Autophagy-related protein 2 homolog A (ATG2A), Homo sapiens

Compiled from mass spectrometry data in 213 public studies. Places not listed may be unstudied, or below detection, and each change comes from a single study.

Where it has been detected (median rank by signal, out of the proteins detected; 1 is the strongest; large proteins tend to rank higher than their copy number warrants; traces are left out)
  bone marrow reticulocytes	#730 of 1700 (1 study)
  skeletal muscle fibers	#1000 of 3200 (1 study)
  blood	#1300 of 3400 (1 study)
  LM2 cells	#2200 of 7400 (1 study)
  iPSC-derived cardiac cells	#2300 of 6800 (1 study)
  HFFF2 cells (Homo sapiens with Human betaherpesvirus 5)	#2400 of 6800 (1 study)
  D283 Med cells	#3100 of 9600 (1 study)
  NCI-H929 cells	#3000 of 8500 (1 study)
  TT cells	#2900 of 8100 (1 study)
  SeAx cells	#1900 of 3500 (1 study)
  MM.1S cells	#2700 of 6900 (2 studies, 2200 to 3100)
  SCaBER cells	#2400 of 5400 (1 study)
  peripheral blood AML blasts	#2400 of 5500 (1 study)
  A431 cells	#3000 of 7900 (1 study)
  QBI-293 cells	#2900 of 7000 (1 study)
  COR-L24 cells	#3300 of 8500 (1 study)
  OCI-Ly1 cells	#3200 of 7900 (1 study)
  NCI-H2030 cells	#3200 of 7900 (1 study)
  MDA-MB-231 cells	#2900 of 6600 (11 studies, middle half 2500 to 3800)
  NCI-H1975 cells	#3200 of 7900 (1 study)
  lymphoma cell lines	#3400 of 9100 (1 study)
  MCF10A cells	#2600 of 5200 (2 studies, 540 to 4700)
  Hs 578T cells	#2700 of 5500 (1 study)
  JeKo-1 cells	#2700 of 5500 (1 study)
  LPS141 cells	#3400 of 8200 (1 study)
  SK-MEL-147 cells	#3300 of 8000 (1 study)
  fibroblasts (Homo sapiens with human cytomegalovirus)	#3200 of 6600 (1 study)
  BT-474 cells	#3000 of 5800 (4 studies, 1500 to 4500)
  prefrontal cortex	#3600 of 8500 (1 study)
  JJN-3 cells	#3700 of 8400 (1 study)
  blastocyst	#3100 of 5800 (1 study)
  RC-K8 cells	#3600 of 7800 (1 study)
  stratum corneum	#2400 of 3500 (1 study)
  lung tumor	#3400 of 6800 (2 studies, 2400 to 4500)
  THP-1 macrophages	#3200 of 6000 (2 studies, 1800 to 4600)
  SK-MEL-2 cells	#3800 of 8000 (1 study)
  DU145 cells	#3300 of 6200 (2 studies)
  LX-2 cells	#3600 of 7300 (2 studies, 2100 to 5200)
  RKO cells	#3600 of 7100 (4 studies, 3200 to 4400)
  MCF7 cells	#3800 of 7800 (9 studies, middle half 3300 to 4600)
  PC-3 cells	#3700 of 7200 (4 studies, 3100 to 5600)
  vertebra bone marrow	#3200 of 5400 (1 study)
  A1847 cells	#2900 of 4400 (1 study)
  HMC3 cells	#4000 of 8200 (1 study)
  AsPC-1 cells	#3700 of 6700 (1 study)
  hepatocytes	#3200 of 5100 (1 study)
  white matter	#3700 of 6900 (1 study)
  T47D cells	#3500 of 5900 (3 studies, 3000 to 4700)
  organotypic epidermis	#3700 of 6700 (1 study)
  MDA-MB-468 cells	#4800 of 11000 (1 study)
  K562 cells	#4000 of 7500 (9 studies, middle half 3600 to 4600)
  LS1034 cells	#4100 of 7900 (1 study)
  SW480 cells	#4300 of 8500 (2 studies, 4300 to 4400)
  pelvis bone marrow	#3500 of 5500 (1 study)
  mesenchymal stem cells	#3700 of 6300 (1 study)
  NCI-H292 cells	#3600 of 6000 (1 study)
  T2 cells	#3300 of 4700 (1 study)
  peripheral blood leukemia cells	#3500 of 5500 (1 study)
  BLM cells	#4200 of 7700 (1 study)
  HCCLM3 cells	#3600 of 5800 (1 study)
  GAMG cells	#4100 of 7400 (1 study)
  LNCaP AI cells	#3900 of 6700 (1 study)
  HT-29 cells	#4700 of 9400 (2 studies, 3800 to 5500)
  synovial fibroblasts	#3700 of 6000 (1 study)
  A549 cells	#4400 of 8100 (5 studies, 4100 to 5800)
  LS180 cells	#5100 of 11000 (1 study)
  OPM-2 cells	#4400 of 8100 (1 study)
  cultured cancer cells	#4500 of 8300 (1 study)
  OECM-1 cells	#4000 of 6700 (1 study)
  MFM223 and MDA-MB-231 cells	#4100 of 6900 (1 study)
  HEK293 cells	#4200 of 7200 (15 studies, middle half 3600 to 4600)
  embryoid bodies	#4900 of 9500 (1 study)
  U2OS cells	#4600 of 8300 (4 studies, 3900 to 6700)
  embryonic stem cells	#4700 of 8900 (3 studies, 4100 to 6600)
  Flp-In 293 cells	#4400 of 7700 (1 study)
  OVCAR-8 cells	#4000 of 6300 (2 studies)
  A375 cells	#4600 of 8100 (3 studies, 580 to 5600)
  Ishikawa cells	#4200 of 6800 (1 study)
  Huh7 cells	#5100 of 9800 (3 studies, 5000 to 5600)
  HAP1 cells	#4600 of 8100 (4 studies, 1400 to 5500)
  Jurkat cells	#4500 of 7600 (2 studies, 4000 to 5000)
  HFFF-TERT fibroblasts (Homo sapiens with Human betaherpesvirus 5)	#4600 of 7800 (1 study)
  enteroids	#4100 of 6300 (1 study)
  BT-549 cells	#4100 of 6100 (2 studies, 3300 to 4800)
  melanoma cells	#4500 of 7400 (1 study)
  HEK293T cells	#4600 of 7800 (9 studies, middle half 4200 to 5300)
  SW620 cells	#4600 of 7900 (1 study)
  AML cells	#3900 of 5700 (1 study)
  sperm	#4300 of 6800 (2 studies, 2900 to 5700)
  TEX cells	#4300 of 6800 (1 study)
  Ramos cells	#4300 of 6600 (1 study)
  hTERT RPE-1 cells	#4700 of 7800 (2 studies, 3500 to 5800)
  brain	#4200 of 6300 (1 study)
  HFFF2 cells	#4300 of 6700 (1 study)
  GP2d cells	#4200 of 6200 (1 study)
  cervical squamous cell carcinoma cells	#4200 of 6300 (1 study)
  Caco-2 cells	#4600 of 7400 (1 study)
  SW1463 cells	#5000 of 8600 (1 study)
  U-87 MG cells	#4800 of 7900 (2 studies, 4600 to 5000)
  1321N1 cells	#5600 of 11000 (1 study)
  Caco-2 cells (Homo sapiens with Severe acute respiratory syndrome coronavirus 2)	#4700 of 7400 (1 study)
  SK-MEL-28 cells	#5700 of 11000 (1 study)
  placenta barrier model	#4600 of 7000 (1 study)
  NALM-6 cells	#5000 of 8100 (1 study)
  H441 cells	#4800 of 7700 (2 studies, 4600 to 5100)
  H460 cells	#4500 of 6500 (1 study)
  HaCaT cells	#5200 of 9000 (2 studies, 4600 to 5900)
  VCaP cells	#4700 of 7100 (1 study)
  MCF7 and T47D cells	#4800 of 7400 (1 study)
  skin fibroblasts	#4800 of 7300 (2 studies, 3500 to 6200)
  cultured breast cell line	#4700 of 6900 (1 study)
  SaOS-2 cells	#4700 of 7000 (1 study)
  293T cells	#4900 of 7600 (1 study)
  HT-1080 cells	#5200 of 8500 (2 studies, 4700 to 5800)
  Huh7 cells (Homo sapiens with MERS coronavirus)	#4700 of 6900 (1 study)
  293T cells (Homo sapiens with Severe acute respiratory syndrome coronavirus 2)	#5000 of 7600 (1 study)
  DLD-1 cells	#5500 of 9300 (2 studies, 5200 to 5800)
  IMR-90 cells	#5200 of 8100 (1 study)
  Huh7 cells (Homo sapiens with Severe acute respiratory syndrome coronavirus 2)	#5000 of 7600 (1 study)
  Calu-3 cells (Homo sapiens with Severe acute respiratory syndrome coronavirus 2)	#5000 of 7400 (2 studies, 4800 to 5200)
  Calu-3 cells	#5000 of 7400 (1 study)
  induced pluripotent stem cells	#5200 of 8000 (6 studies, 4100 to 5700)
  THP-1 macrophages (Homo sapiens with Vaccinia virus)	#5000 of 7200 (1 study)
  BT-20 cells	#5300 of 8100 (1 study)
  HEK293 Flp-In cells	#5400 of 8400 (1 study)
  KBM-7 cells	#5200 of 7500 (1 study)
  LNCaP cells	#5600 of 8800 (1 study)
  HCT116 cells	#6000 of 9900 (2 studies, 5900 to 6100)
  LP-1 cells	#5500 of 8100 (1 study)
  HepG2 cells	#5400 of 7800 (5 studies, 3400 to 6400)
  MIA PaCa-2 cells	#5700 of 8600 (1 study)
  NCI-H660 cells	#6000 of 9500 (1 study)
  kidney tubular epithelial cells	#6000 of 9200 (1 study)
  SNU-C5 cells	#5600 of 8000 (1 study)
  PSN1 cells	#5900 of 8900 (1 study)
  lung	#6200 of 9800 (2 studies, 5800 to 6700)
  Flp-In T-REx 293 cells	#5800 of 8300 (1 study)
  SNU-C5 cells (Homo sapiens with Escherichia coli)	#6100 of 9100 (1 study)
  SH-SY5Y cells	#6400 of 9500 (2 studies, 6200 to 6600)
  foreskin fibroblasts	#6300 of 9000 (1 study)
  iPSC-derived cardiomyocytes	#7000 of 11000 (1 study)

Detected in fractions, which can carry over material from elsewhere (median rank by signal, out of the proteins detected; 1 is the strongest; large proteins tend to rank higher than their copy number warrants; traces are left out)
  A549 cells, late endosomes (Homo sapiens with Influenza A virus)	#720 of 7200 (1 study)
  A549 cells, early endosomes (Homo sapiens with Influenza A virus)	#1100 of 7400 (1 study)
  angular gyrus, sarkosyl-insoluble fraction	#2000 of 7500 (1 study)

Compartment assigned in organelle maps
  cytosol (UniProt gives preautophagosomal structure membrane and lipid droplet)	U2OS cells, NCI-H2009 cells, HEK293 cells
  cytosol, including cytoskeleton (UniProt gives preautophagosomal structure membrane and lipid droplet)	NCI-H322 cells

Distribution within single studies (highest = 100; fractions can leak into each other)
  SK-BR-3 cells 100, HCC1187 cells 76, HCC1937 cells 73, HCC1954 cells 71, down to HCC1569 cells 50
  NALM-16 cells 100, MHH-CALL-3 cells 73, COG-LL-394h cells 65, NALM-6 cells 62, down to Jurkat cells 23
  TT cells 100, COR-L24 cells 84, SU.86.86 cells 11, KYSE-270 cells 8
  A431 cells 100, NCI-H1975 cells 87, NCI-H2030 cells 85, MCF7 cells 82, down to BLM cells 46
  bone marrow reticulocytes 100
  fractions of HEK293T cells: microsomes 100, SEC61b-positive ER membrane vesicles 86, whole 47

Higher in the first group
  cultured human cells (FamC set) | Torin plus ATR inhibitor vs Torin alone | 1.7-fold (n=4)
  cultured human cells (FamB set) | Torin plus ATR inhibitor vs Torin alone | 1.5-fold (n=4)
  FACS-sorted erythroid cells from in vitro differentiation of human CD34+ hematopoietic stem and progenitor cells | late basophilic stage vs proerythroblast/early basophilic stage | 1.6-fold (n=4)
  patient-derived GNS166 glioma stem cells cultured as adherent neural stem cell cultures | 5 µM FRB56 vs untreated | 1.5-fold (n=4)
  human HEK293 cells | FLAG-UPF3A overexpression vs wild type | quantified only in UPF3A overexpression (n=4)
  human H9 embryonic stem cell-derived induced neurons at day 20 of differentiation | ATG12 knockout vs wild type | 2.3-fold (n=4)
  human induced pluripotent stem cells differentiated into keratinocytes in culture | passage 0 vs day 17 of differentiation | 1.7-fold (n=5)
  human K562 leukemia cells | CDS2 knockout vs control sgRNA | 2.1-fold (n=4)
  human KGN granulosa tumor cells | PUM2 siRNA vs non-targeting siRNA | 2.4-fold (n=3)
  human LNCaP cells grown in charcoal-stripped serum medium | 10 nM R1881 vs ethanol vehicle | 1.5-fold (n=3)
  human MCF7 breast cancer cells | long-term estrogen deprivation vs parental regular medium | 1.5-fold (n=3)
  human MDA-MB-231 breast cancer cells | palbociclib (7 days) vs DMSO, in serum-containing medium | 1.4-fold (n=2)
  human pancreatic ductal adenocarcinoma cells | JWJ-01-306 (5 days) vs DMSO | 1.5-fold (n=3)
  human PaTu-8988T pancreatic cancer cells | 5 uM brequinar (24 h) vs DMSO | 1.4-fold (n=3)
  human PC3 prostate cancer cells vs human RWPE-1 benign prostate epithelial cells | PC3 prostate cancer cells vs benign RWPE-1 cells, both in MEM | 1.7-fold (n=3)
  human ReNcell neural stem cells differentiated into neurons | day 8 vs day 0 of neuronal induction, 2D culture | 1.6-fold (n=2)
  human ReNcell neural stem cells differentiated into neurons | day 8 vs day 0 of neuronal induction, 3D culture | 1.4-fold (n=2)
  human ReNcell neural stem cells differentiated into neurons | day 18 vs day 0 of neuronal induction, 3D culture | 1.5-fold (n=2)

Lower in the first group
  human 22Rv1 prostate cancer cells vs human RWPE-1 benign prostate epithelial cells | 22Rv1 prostate cancer cells vs benign RWPE-1 cells, both in MEM | 1.6-fold (n=3)
  human A375 melanoma cells | CR-1-31-B (10 nM, 36 h) vs DMSO | quantified only in A375 DMSO (n=4)
  10-week cortical organoids differentiated from human induced pluripotent stem cells vs human induced pluripotent stem cells (UCLiOO017-A-1 line) | cortical organoids (IDMA medium) vs undifferentiated iPSCs | 1.8-fold (n=3)
  human HCC827 lung adenocarcinoma cells | gefitinib-resistant HCC827/GR vs parental HCC827 | 1.6-fold (n=3)
  human HCT-116 colon cancer cells | CB039 (24 h) vs DMSO | 2.8-fold (n=4)
  human HCT-116 colon cancer cells | CB093 (24 h) vs DMSO | 2.4-fold (n=4)
  human HEK293T cells | chronic heat stress 39 °C for 1 day vs 37 °C, Hsp90α knockout | 1.6-fold (n=3)
  human HEK293T cells | chronic heat stress 39 °C for 1 day vs 37 °C, Hsp90β knockout | 1.8-fold (n=3)
  proliferative early-passage human IMR90 lung fibroblasts | DMAG-17 (3 days) vs untreated | 1.9-fold (n=3)
  H9 human embryonic stem cells differentiating into induced neurons by NGN2 induction | day 4 vs day 0 of neuronal differentiation | 1.8-fold (n=2)
  H9 human embryonic stem cells differentiating into induced neurons by NGN2 induction | day 6 vs day 0 of neuronal differentiation | 2.3-fold (n=2)
  H9 human embryonic stem cells differentiating into induced neurons by NGN2 induction | day 8 vs day 0 of neuronal differentiation | 2-fold (n=2)
  H9 human embryonic stem cells differentiating into induced neurons by NGN2 induction | day 10 vs day 0 of neuronal differentiation | 2.3-fold (n=2)
  H9 human embryonic stem cells differentiating into induced neurons by NGN2 induction | day 12 vs day 0 of neuronal differentiation | 2.8-fold (n=2)
  human iPSC-derived cells carrying doxycycline-inducible NGN2, cultured feeder-free | day 7 of neuronal induction vs undifferentiated iPSCs | 1.8-fold (n=3)
  human iPSC-derived cells carrying doxycycline-inducible NGN2, cultured feeder-free | day 14 of neuronal induction vs undifferentiated iPSCs | 1.9-fold (n=3)
  human induced pluripotent stem cells differentiated into keratinocytes in culture | day 17 of differentiation vs day 0 | 2.5-fold (n=5)
  human KOLF2.1J iPSCs differentiated into neurons in culture | day 7 of neuronal differentiation vs undifferentiated iPSCs | 2.9-fold (n=5)
  human KOLF2.1J iPSCs differentiated into neurons in culture | day 10 of neuronal differentiation vs undifferentiated iPSCs | 3.2-fold (n=5)
  human KOLF2.1J iPSCs differentiated into neurons in culture | day 14 of neuronal differentiation vs undifferentiated iPSCs | 3.4-fold (n=5)
  human KOLF2.1J iPSCs differentiated into neurons in culture | day 21 of neuronal differentiation vs undifferentiated iPSCs | 3.8-fold (n=5)
  human Ff-I01 iPSCs differentiated into hepatocyte-like cells in 2D culture | day 7 of differentiation vs day 0 iPSCs | 2.1-fold (n=3)
  immortalized human KM155C25 skeletal muscle satellite cells | differentiation day 1 (24 h) vs proliferating myoblasts (day -1) | 1.4-fold (n=3)
  in vitro differentiated human SGBS adipocytes | 10 µM TBBPA vs DMSO (4 days) | 2-fold (n=4)
  in vitro differentiated human SGBS adipocytes | 10 µM TCBPA vs DMSO (4 days) | 1.9-fold (n=4)
  in vitro differentiated human SGBS adipocytes | 10 µM TBBPA vs DMSO (8 days) | 2.3-fold (n=4)
  in vitro differentiated human SGBS adipocytes | 10 µM TCBPA vs DMSO (8 days) | 2.5-fold (n=4)
  human SH-SY5Y neuroblastoma cells | differentiation for 10 days vs undifferentiated, wild type | 2.2-fold (n=3)
  human U251 glioblastoma cells under continuous temozolomide treatment | temozolomide for 6 days vs untreated | 1.8-fold (n=5)

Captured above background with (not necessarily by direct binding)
  streptavidin pull-downs of biotinylated proteins from human cells with doxycycline-inducible TurboID fusions | RAF1 catalytic domain-TurboID vs GFP-TurboID, both serum starved for 20 h | 2.5-fold (n=3)
  APEX2 proximity-labelling streptavidin pull-downs from human HEK293 Flp-In T-REx cells | APEX2-ULK1 vs APEX2 alone, both with non-targeting siRNA | quantified only in APEX2-ULK1, control siRNA (n=3)
  APEX2 proximity-labelling streptavidin pull-downs from human HEK293 Flp-In T-REx cells | APEX2-ULK1 vs APEX2 alone, both with FIP200 siRNA | 2.3-fold (n=3)
  anti-FLAG pull-downs from human MDA-MB-231 cells | Flag-UBL3 pull-down vs Flag empty vector | quantified only in Flag-UBL3 (n=3)
  streptavidin pull-downs from VPS37A knockout human U-2 OS cells expressing FLAG-APEX2, starved for 90 min | APEX2-LC3B pull-down vs APEX2 alone | quantified only in APEX2-LC3B (n=3)
  APEX2 proximity-labelling streptavidin pull-downs from human U2OS Flp-In T-REx cells expressing mitochondria-anchored FRB-FIS1 | APEX2-ULK1 wild type vs APEX2 alone, both tethered to mitochondria | 3.2-fold (n=3)

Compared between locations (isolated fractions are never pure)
  Homo sapiens A549 cells | late vs early endosomes, infected without amphotericin B | 1.8-fold higher (n=3)
  Homo sapiens CD4+ T cells | nucleus vs cytosol, resting cells | 3.4-fold lower (n=3)
  Homo sapiens CD4+ T cells | membrane/organelle fraction vs cytosol, resting cells | 2.1-fold lower (n=3)
  human HEK293T cells expressing cleavable epitope-tagged SEC61b | microsomes vs cell lysate | 2-fold higher (n=3)
  Homo sapiens | hepatic stellate cells vs hepatocytes | 4.4-fold lower (n=3)
  Homo sapiens | liver sinusoidal endothelial cells vs hepatocytes | 6.4-fold lower (n=3)

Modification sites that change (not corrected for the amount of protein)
  S1327 phosphorylation (Q2TAZ0): human BL-2 Burkitt lymphoma cells | 30 min anti-IgM stimulation vs unstimulated, both with DMSO solvent | 1.4-fold higher (n=2)
  S1327 phosphorylation (Q2TAZ0): human BT-474 cells | 10% serum (10 min) vs untreated | 3.1-fold higher (n=4)
  S1327 phosphorylation (Q2TAZ0): human DLD-1 cells | 10% serum (10 min) vs untreated | 1.9-fold higher (n=4)
  S1327 phosphorylation (Q2TAZ0): human NCI-H358 lung cancer cells | MRTX1257 (24 h) vs DMSO | 1.9-fold lower (n=4)
  S1327 phosphorylation (Q2TAZ0): human NCI-H358 lung cancer cells | MRTX1257 (72 h) vs DMSO | 1.5-fold lower (n=4)
  S1327 phosphorylation (Q2TAZ0): human MIA PaCa-2 pancreatic cancer cells | MRTX1257 (24 h) vs DMSO | 1.3-fold lower (n=4)
  S1327 phosphorylation (Q2TAZ0): human ML-1 cells | 10% serum (10 min) vs untreated | 13-fold higher (n=4)
  S1327 phosphorylation (Q2TAZ0): human SW837 colorectal cancer cells | MRTX1257 (24 h) vs DMSO | 1.3-fold lower (n=4)
  S1449 phosphorylation (Q2TAZ0): human Jurkat T cells | activation for 15 min vs unstimulated | 1.8-fold lower (n=3)
  S1449 phosphorylation (Q2TAZ0): human Jurkat T cells | activation for 18 h vs unstimulated | 2.2-fold lower (n=3)
  S1459 phosphorylation (Q2TAZ0): human BL-2 Burkitt lymphoma cells | 30 min anti-IgM stimulation vs unstimulated, both with DMSO solvent | 1.6-fold higher (n=2)
  S1630 phosphorylation (Q2TAZ0): human BT-474 cells | 10% serum (10 min) vs untreated | 1.5-fold higher (n=4)
  S1630 phosphorylation (Q2TAZ0): human DLD-1 cells | 10% serum (10 min) vs untreated | 1.6-fold higher (n=4)
  S1653 phosphorylation (Q2TAZ0): human DLD-1 cells | 10% serum (10 min) vs untreated | 24-fold lower (n=4)
  S403 phosphorylation (Q2TAZ0): washed blood platelets from healthy adult volunteers | CRP-XL (10 µg/ml, 5 min) vs resting | 3.3-fold higher (n=5)
  S403 phosphorylation (Q2TAZ0): human PANC-1 pancreatic carcinoma cells | vvDD-IL2 vaccinia virus infection vs mock | 1.9-fold lower (n=4)
  S403 phosphorylation (Q2TAZ0): human retinal pigment epithelial cells | USP7 inhibitor (2 h) vs untreated | 1.4-fold higher (n=3)
  S403 phosphorylation (Q2TAZ0): human retinal pigment epithelial cells | USP7 inhibitor (4 h) vs untreated | 1.4-fold higher (n=2)
  S403 phosphorylation (Q2TAZ0): human retinal pigment epithelial cells | okadaic acid vs untreated | 1.5-fold higher (n=3)
  S762 phosphorylation (Q2TAZ0): human A549 cells | HBSS starvation (1 h) vs fed DMEM | 1.7-fold higher (n=6)
  S765 phosphorylation (Q2TAZ0): human BT-474 cells | 10% serum (10 min) vs untreated | 3.6-fold higher (n=4)
  S765 phosphorylation (Q2TAZ0): human DLD-1 cells | 10% serum (10 min) vs untreated | 14-fold higher (n=4)
  S765 phosphorylation (Q2TAZ0): human PANC-1 pancreatic carcinoma cells | vvDD-IL2 vaccinia virus infection vs mock | 1.7-fold higher (n=4)